**Drosophila melanogaster Dmel\CG3397 (GH17980p)**

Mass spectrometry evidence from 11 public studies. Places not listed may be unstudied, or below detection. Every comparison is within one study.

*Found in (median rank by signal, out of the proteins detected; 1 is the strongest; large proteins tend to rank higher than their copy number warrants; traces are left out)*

• prepupa: rank 810 of 6900 (1 study)
• testis: rank 790 of 5700 (1 study)
• head: rank 880 of 5300 (3 studies, 680 to 2400)
• flight muscle: rank 780 of 2200 (1 study)
• larva: rank 2000 of 5000 (1 study)
• S2R+ cells: rank 2400 of 4200 (1 study)

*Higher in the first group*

• fat body of third instar Drosophila melanogaster larvae; POLγ exonuclease-deficient mtDNA mutator vs tamas wild-type control: 21× (n=4)
• whole third instar Drosophila melanogaster larvae; POLγ exonuclease-deficient mtDNA mutator vs tamas wild-type control: 8.2× (n=4)
• wing imaginal discs of third-instar larvae of Drosophila melanogaster; RpS3 heterozygous mutant vs wild type: 6.9× (n=3)

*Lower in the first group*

• wing imaginal discs of third-instar larvae of Drosophila melanogaster; additional heterozygous Xrp1 M2-73 mutation vs RpS3 heterozygous mutant alone: 6.2× (n=3)

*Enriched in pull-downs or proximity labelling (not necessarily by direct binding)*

• NeutrAvidin pull-downs of biotinylated proteins from fat body of Drosophila melanogaster larvae 6 h after wing imaginal disc ablation; cytosolic V5-TurboID vs lacZ without TurboID: 13× (n=3)
• NeutrAvidin pull-downs of biotinylated proteins from fat body of Drosophila melanogaster larvae 0 h after wing imaginal disc ablation; cytosolic V5-TurboID vs lacZ without TurboID: 19× (n=3)
• NeutrAvidin pull-downs of biotinylated proteins from fat body of non-ablated Drosophila melanogaster larvae, sampled at the 0 h time point; cytosolic V5-TurboID vs lacZ without TurboID: 130× (n=3)
• streptavidin pull-downs from testes lysates of Drosophila expressing GFP nanobody-TurboID; Cmb:GFP with GFP nanobody-TurboID vs flies without Cmb:GFP: quantified only in Cmb:GFP (n=3)